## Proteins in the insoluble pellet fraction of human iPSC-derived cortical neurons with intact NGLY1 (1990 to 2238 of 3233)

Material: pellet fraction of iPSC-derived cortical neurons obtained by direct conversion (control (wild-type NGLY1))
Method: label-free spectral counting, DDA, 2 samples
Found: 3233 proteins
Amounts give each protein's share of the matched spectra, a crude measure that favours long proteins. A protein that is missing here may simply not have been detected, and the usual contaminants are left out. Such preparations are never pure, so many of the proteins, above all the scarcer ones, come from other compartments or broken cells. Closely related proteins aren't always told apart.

| symbol | share (ppm) | seen in | usual location |
| --- | --- | --- | --- |
| MRPL24 | 110 | 2/2 | mitochondrion |
| ABCF2 | 110 | 2/2 |  |
| DRG1 | 110 | 2/2 | nucleus and cytoplasm |
| MMAB | 110 | 2/2 | mitochondrion |
| PHF5A | 110 | 2/2 | nucleus |
| MRPL16 | 110 | 2/2 | mitochondrion |
| METAP2 | 110 | 2/2 | cytoplasm |
| ALDOC | 110 | 2/2 |  |
| TOMM22 | 110 | 2/2 | mitochondrion |
| TKFC | 110 | 2/2 |  |
| UGP2 | 110 | 2/2 | cytoplasm |
| SEC61B | 110 | 2/2 | endoplasmic reticulum |
| MICALL1 | 110 | 2/2 | recycling endosome membrane and late endosome membrane |
| ATP1B3 | 110 | 2/2 | apical cell membrane and basolateral cell membrane |
| MARCHF5 | 110 | 2/2 | mitochondrion and endoplasmic reticulum |
| H3C1 | 110 | 2/2 | nucleus and chromosome |
| EEF1E1 | 110 | 2/2 | cytoplasm and cytosol |
| MRPS12 | 110 | 2/2 | mitochondrion |
| EMC8 | 110 | 2/2 | endoplasmic reticulum |
| USP39 | 110 | 2/2 | nucleus |
| PTBP3 | 110 | 2/2 |  |
| KPNA1 | 110 | 2/2 | cytoplasm and nucleus |
| EEF1B2 | 110 | 2/2 |  |
| ARMT1 | 110 | 2/2 |  |
| MT-ATP8 | 110 | 2/2 | mitochondrion |
| GLB1 | 110 | 2/2 | lysosome and cytoplasm |
| FAM3C | 110 | 2/2 | secreted and cytoplasmic vesicle |
| IFT27 | 110 | 2/2 | cell projection and cilium |
| YLPM1 | 110 | 2/2 | nucleus |
| ATP5ME | 110 | 2/2 | mitochondrion |
| REEP5 | 110 | 2/2 | endoplasmic reticulum and sarcoplasmic reticulum membrane |
| SAFB | 110 | 2/2 | nucleus |
| CYRIA | 110 | 2/2 | membrane |
| MTA2 | 110 | 2/2 | nucleus |
| ABCF3 | 110 | 2/2 |  |
| RRAGC | 110 | 2/2 | cytoplasm and nucleus |
| MAGT1 | 110 | 2/2 | cell membrane and endoplasmic reticulum |
| DDX47 | 110 | 2/2 | nucleus and nucleolus |
| DDX20 | 110 | 2/2 | cytoplasm and nucleus |
| SCUBE1 | 100 | 2/2 | secreted and cell membrane |
| ATRX | 100 | 2/2 | nucleus and chromosome |
| MTIF2 | 100 | 2/2 | mitochondrion |
| FADS2 | 100 | 2/2 | endoplasmic reticulum |
| NUP188 | 100 | 2/2 | nucleus and nuclear pore complex |
| BLVRB | 100 | 2/2 | cytoplasm |
| NUP88 | 100 | 2/2 | nucleus and nuclear pore complex |
| MAGED2 | 100 | 2/2 |  |
| MAIP1 | 100 | 2/2 | mitochondrion |
| VPS26B | 100 | 2/2 | cytoplasm and membrane |
| MAT2B | 100 | 2/2 |  |
| GPC4 | 100 | 2/2 | cell membrane and secreted |
| RPL7L1 | 100 | 2/2 |  |
| YTHDF1 | 100 | 2/2 | cytoplasm and p-body |
| LAMB1 | 100 | 2/2 | secreted and extracellular space |
| HDAC1 | 100 | 2/2 | nucleus |
| CSNK1D | 99 | 1/2 | cytoplasm and nucleus |
| SIRT2 | 98 | 2/2 | nucleus and cytoplasm |
| GFRA1 | 98 | 2/2 | cell membrane and Golgi |
| GRK2 | 98 | 2/2 | cytoplasm and cell membrane |
| LRCH2 | 98 | 2/2 |  |
| PRKAG1 | 98 | 2/2 |  |
| RANBP6 | 98 | 2/2 | cytoplasm and nucleus |
| VPS28 | 98 | 2/2 | cell membrane and late endosome membrane |
| CDC5L | 98 | 2/2 | nucleus and cytoplasm |
| PPP1R12A | 98 | 2/2 | cytoplasm and cytoskeleton |
| UAP1L1 | 98 | 2/2 |  |
| PLEKHA5 | 98 | 2/2 | cytoplasm |
| PSME3 | 98 | 2/2 | nucleus and cytoplasm |
| PEPD | 98 | 2/2 |  |
| INPP4A | 98 | 2/2 | early endosome membrane and recycling endosome membrane |
| NDUFA2 | 97 | 2/2 | mitochondrion |
| PDE6D | 97 | 2/2 | cytoplasm and cytosol |
| PRKAR2A | 97 | 2/2 | cytoplasm and cell membrane |
| AIP | 97 | 2/2 | cytoplasm |
| PRPF38A | 97 | 2/2 | nucleus |
| CD59 | 97 | 2/2 | cell membrane and secreted |
| HAGH | 97 | 2/2 | mitochondrion and cytoplasm |
| HTT | 97 | 2/2 | cytoplasm and nucleus |
| RMND1 | 97 | 2/2 | mitochondrion |
| GPR89B/GPR89A | 97 | 2/2 | Golgi |
| DUSP3 | 97 | 2/2 | nucleus and cytoplasm |
| MAPK14 | 97 | 2/2 | cytoplasm and nucleus |
| GFM2 | 97 | 2/2 | mitochondrion |
| GATD1 | 97 | 2/2 | secreted and early endosome |
| YTHDC1 | 97 | 2/2 | nucleus |
| MRPS14 | 97 | 2/2 | mitochondrion |
| H3C15 | 97 | 2/2 | nucleus and chromosome |
| DCTN3 | 97 | 2/2 | cytoplasm and cytoskeleton |
| SNAP25 | 97 | 2/2 | cytoplasm and perinuclear region |
| COQ9 | 97 | 2/2 | mitochondrion |
| ATCAY | 97 | 2/2 | cell projection and axon |
| GORASP2 | 97 | 2/2 | Golgi and endoplasmic reticulum |
| RALB | 97 | 2/2 | cell membrane and midbody |
| DYNLRB1 | 97 | 2/2 | cytoplasm and cytoskeleton |
| PUS1 | 97 | 2/2 | mitochondrion and nucleus |
| ADISSP | 97 | 2/2 | secreted |
| EXOSC10 | 97 | 2/2 | cytoplasm and nucleus |
| TXLNA | 97 | 2/2 |  |
| SULT4A1 | 97 | 2/2 | cytoplasm |
| NELFCD | 97 | 2/2 | nucleus |
| NIFK | 97 | 2/2 | nucleus and nucleolus |
| RTL8C | 97 | 2/2 |  |
| MYADM | 97 | 2/2 | membrane |
| RPA3 | 97 | 2/2 | nucleus |
| DCUN1D5 | 97 | 2/2 | nucleus and cytoplasm |
| API5 | 97 | 2/2 | nucleus and cytoplasm |
| RRP1B | 97 | 2/2 | nucleus and nucleolus |
| SMARCAD1 | 97 | 2/2 | nucleus and chromosome |
| PSMA6 | 97 | 2/2 | cytoplasm and nucleus |
| POMK | 97 | 2/2 | endoplasmic reticulum |
| TIGAR | 97 | 2/2 | cytoplasm and nucleus |
| SCYL1 | 97 | 2/2 | cytoplasm and cytoskeleton |
| MRPL2 | 97 | 2/2 | mitochondrion |
| CSRP1 | 97 | 2/2 | nucleus |
| MRPS11 | 97 | 2/2 | mitochondrion |
| SLC39A7 | 97 | 2/2 | endoplasmic reticulum and Golgi |
| FUS | 96 | 2/2 | nucleus |
| MRPL19 | 96 | 2/2 | mitochondrion |
| MRPL10 | 96 | 2/2 | mitochondrion |
| ARL8B | 96 | 2/2 | late endosome membrane and lysosome |
| ACOT13 | 96 | 2/2 | cytoplasm and cytosol |
| DPP3 | 96 | 2/2 | cytoplasm and cytosol |
| ARMCX2 | 96 | 2/2 | mitochondrion |
| SRSF4 | 96 | 2/2 | nucleus |
| CD81 | 96 | 2/2 | cell membrane and basolateral cell membrane |
| MRPS16 | 96 | 2/2 | mitochondrion |
| GTF3C5 | 96 | 2/2 | nucleus |
| NOC3L | 96 | 2/2 | nucleus and nucleolus |
| SMG1 | 96 | 2/2 | nucleus and cytoplasm |
| RNF20 | 96 | 2/2 | nucleus |
| ARFIP1 | 96 | 2/2 | Golgi |
| ATP2C1 | 96 | 2/2 | Golgi |
| STMN1 | 96 | 2/2 | cytoplasm and cytoskeleton |
| HSDL2 | 96 | 2/2 | peroxisome and mitochondrion |
| TOR1A | 96 | 2/2 | endoplasmic reticulum and nucleus |
| BYSL | 96 | 2/2 | cytoplasm and nucleus |
| PPP4R1 | 96 | 2/2 |  |
| CNN2 | 96 | 2/2 |  |
| PPP2R1B | 96 | 2/2 |  |
| PLOD2 | 95 | 1/2 | rough endoplasmic reticulum membrane |
| BSG | 95 | 1/2 | melanosome and cell membrane |
| STMN2 | 89 | 2/2 | cytoplasm and perinuclear region |
| FLAD1 | 89 | 2/2 | mitochondrion and cytoplasm |
| KATNAL1 | 89 | 2/2 | cytoplasm and cytoskeleton |
| NBAS | 89 | 2/2 | cytoplasm and endoplasmic reticulum |
| DUT | 89 | 2/2 | nucleus and mitochondrion |
| RMDN3 | 89 | 2/2 | mitochondrion and cytoplasm |
| DST | 89 | 2/2 | cytoplasm and cytoskeleton |
| DIAPH1 | 89 | 2/2 | cell membrane and cell projection |
| UBQLN2 | 89 | 2/2 | cytoplasm and nucleus |
| NDUFAF3 | 89 | 2/2 | nucleus and mitochondrion |
| BCAS2 | 89 | 2/2 | nucleus and nucleolus |
| PRPF4 | 89 | 2/2 | nucleus |
| CYRIB | 89 | 2/2 | membrane and mitochondrion |
| MRPS21 | 89 | 2/2 | mitochondrion |
| PBDC1 | 89 | 2/2 |  |
| ARHGEF7 | 89 | 2/2 | cell junction and focal adhesion |
| B3GAT3 | 89 | 2/2 | Golgi |
| TMEM97 | 89 | 2/2 | rough endoplasmic reticulum membrane and nucleus |
| LYRM7 | 89 | 2/2 | mitochondrion |
| CYB5A | 89 | 2/2 | endoplasmic reticulum and microsome membrane |
| NAGA | 89 | 2/2 | lysosome |
| COX7A2L | 89 | 2/2 | mitochondrion |
| UBXN7 | 89 | 2/2 | nucleus |
| GOLGA2 | 89 | 2/2 | Golgi and endoplasmic reticulum |
| SRP9 | 89 | 2/2 | cytoplasm |
| WASF1 | 89 | 2/2 | cytoplasm and cytoskeleton |
| TMEM30A | 89 | 2/2 | membrane and cell membrane |
| CAPNS1 | 89 | 2/2 | cytoplasm and cell membrane |
| TRMT112 | 89 | 2/2 | nucleus and nucleoplasm |
| NDUFA7 | 89 | 2/2 | mitochondrion |
| WDFY1 | 88 | 2/2 | early endosome |
| SSR1 | 88 | 2/2 | endoplasmic reticulum |
| SV2A | 88 | 2/2 | presynapse and cytoplasmic vesicle |
| ADAM10 | 88 | 2/2 | cell membrane and Golgi |
| EXOSC1 | 88 | 2/2 | nucleus and nucleolus |
| NADK2 | 88 | 2/2 | mitochondrion |
| TTI1 | 88 | 2/2 | cytoplasm |
| ACBD6 | 88 | 2/2 | cytoplasm and nucleus |
| TM7SF2 | 88 | 2/2 | microsome membrane and endoplasmic reticulum |
| RDH13 | 88 | 2/2 | mitochondrion |
| NACA | 88 | 2/2 | cytoplasm and nucleus |
| NEK7 | 88 | 2/2 | nucleus and cytoplasm |
| AP3S1 | 88 | 2/2 | Golgi and cytoplasmic vesicle membrane |
| SEC24B | 88 | 2/2 | cytoplasmic vesicle and copii-coated vesicle membrane |
| NME3 | 88 | 2/2 | mitochondrion and cytoplasm |
| SYNJ1 | 88 | 2/2 | cytoplasm and perinuclear region |
| DYRK1A | 88 | 2/2 | nucleus |
| ATP5F1E/ATP5F1EP2 | 88 | 2/2 | mitochondrion |
| LDB3 | 88 | 2/2 | cytoplasm and perinuclear region |
| MRPL50 | 88 | 2/2 | mitochondrion |
| MICOS13 | 88 | 2/2 | mitochondrion |
| SYP | 88 | 2/2 | cytoplasmic vesicle and secretory vesicle |
| MRPS26 | 88 | 2/2 | mitochondrion |
| CORO2A | 88 | 2/2 |  |
| GLYR1 | 88 | 2/2 | nucleus and chromosome |
| WDR77 | 88 | 2/2 | nucleus and cytoplasm |
| PCYT2 | 88 | 2/2 |  |
| S100A10 | 88 | 2/2 |  |
| TUSC3 | 88 | 2/2 | endoplasmic reticulum |
| TMX3 | 88 | 2/2 | endoplasmic reticulum |
| OSGEP | 88 | 2/2 | cytoplasm and nucleus |
| SULF2 | 88 | 2/2 | endoplasmic reticulum and Golgi |
| VPS4B | 88 | 2/2 | late endosome membrane |
| PPP2R5C | 88 | 2/2 | nucleus and chromosome |
| RBM15 | 88 | 2/2 | nucleus and nucleoplasm |
| MTDH | 88 | 2/2 | endoplasmic reticulum and nucleus |
| TCP11L1 | 88 | 2/2 |  |
| ZCCHC3 | 88 | 2/2 | cytoplasm |
| VCPIP1 | 88 | 2/2 | nucleus and cytoplasm |
| CFL2 | 88 | 2/2 | nucleus and cytoplasm |
| ZNG1C/ZNG1E/ZNG1B/… | 88 | 2/2 | nucleus |
| PPP3R1 | 88 | 2/2 | cytoplasm and cytosol |
| RPS29 | 88 | 2/2 | cytoplasm and cytosol |
| RAB5A | 88 | 2/2 | cell membrane and early endosome membrane |
| LMF2 | 88 | 2/2 | endoplasmic reticulum |
| ARID3A | 88 | 2/2 | nucleus and cytoplasm |
| PARS2 | 88 | 2/2 | mitochondrion |
| TSC1 | 87 | 2/2 | lysosome and cytoplasm |
| TMEM132A | 87 | 2/2 | Golgi and endoplasmic reticulum |
| RDH14 | 87 | 2/2 |  |
| GTF3C4 | 87 | 2/2 | nucleus |
| CXADR | 87 | 2/2 | cell membrane and basolateral cell membrane |
| OGFR | 87 | 2/2 | cytoplasm and nucleus |
| ARPC1B | 87 | 2/2 | cytoplasm and cytoskeleton |
| GTF3C3 | 87 | 2/2 | nucleus |
| DLL3 | 87 | 2/2 | membrane |
| PTPN12 | 87 | 2/2 | cytoplasm and cell junction |
| DHRS4 | 87 | 2/2 | peroxisome and nucleus |
| WDR3 | 87 | 2/2 | nucleus and nucleolus |
| ADSS2 | 87 | 2/2 | cytoplasm and mitochondrion |
| TMTC3 | 87 | 2/2 | membrane and endoplasmic reticulum |
| MRPS15 | 87 | 2/2 | mitochondrion |
| NCAPD2 | 87 | 2/2 | nucleus and cytoplasm |
| TJP1 | 87 | 2/2 | cell membrane and cell junction |
| PRODH | 86 | 1/2 | mitochondrion |
| NQO1 | 86 | 1/2 | cytoplasm and cytosol |
| DDX54 | 86 | 1/2 | nucleus and nucleolus |
| PODXL | 86 | 1/2 | apical cell membrane and cell projection |
| TFRC | 86 | 1/2 | cell membrane and melanosome |
| STAT3 | 86 | 1/2 | cytoplasm and nucleus |
| SNRPB/SNRPN | 86 | 1/2 | cytoplasm and cytosol |
| UTP20 | 86 | 1/2 | nucleus and nucleolus |
| KIF5A | 80 | 2/2 | cytoplasm and perinuclear region |
| FAM120B | 80 | 2/2 | nucleus |
| SESTD1 | 80 | 2/2 |  |
| MRE11 | 80 | 2/2 | nucleus and chromosome |
| EIPR1 | 80 | 2/2 | Golgi |
| MACROD1 | 80 | 2/2 | nucleus |